TMEM199 Transmembrane protein 199, Homo sapiens

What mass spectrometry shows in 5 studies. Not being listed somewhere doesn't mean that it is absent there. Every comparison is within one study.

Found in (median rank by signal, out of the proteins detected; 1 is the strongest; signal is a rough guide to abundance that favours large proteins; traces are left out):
SCC61 cells | #1600 of 3300 (1 study)
HCT116 cells | #4300 of 8300 (1 study)

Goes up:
E326K GCase overexpression vs empty vector [human Flp-In T-REx HEK293 cells inducibly expressing V5-FLAG-tagged GCase or empty vector]: 1.3x (n=2)
L444P GCase overexpression vs empty vector [human Flp-In T-REx HEK293 cells inducibly expressing V5-FLAG-tagged GCase or empty vector]: 1.4x (n=2)
day 4 of differentiation vs day 0 iPSCs [human Ff-I01 iPSCs differentiated into hepatocyte-like cells in 2D culture]: 2.2x (n=2)
day 7 of differentiation vs day 0 iPSCs [human Ff-I01 iPSCs differentiated into hepatocyte-like cells in 2D culture]: 3x (n=3)
day 9 of differentiation vs day 0 iPSCs [human Ff-I01 iPSCs differentiated into hepatocyte-like cells in 2D culture]: 2.7x (n=3)
day 11 of differentiation vs day 0 iPSCs [human Ff-I01 iPSCs differentiated into hepatocyte-like cells in 2D culture]: 3x (n=3); this study has 3 more such comparisons

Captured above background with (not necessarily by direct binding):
x-alk-IAA probe with UV vs DMSO vehicle [neutravidin pull-downs of clicked probe-labeled proteins from human epithelial cancer cells]: quantified only in x-alk-IAA UV (n=4)
x-alk-IAA probe with UV vs without UV [neutravidin pull-downs of clicked probe-labeled proteins from human epithelial cancer cells]: quantified only in x-alk-IAA UV (n=4)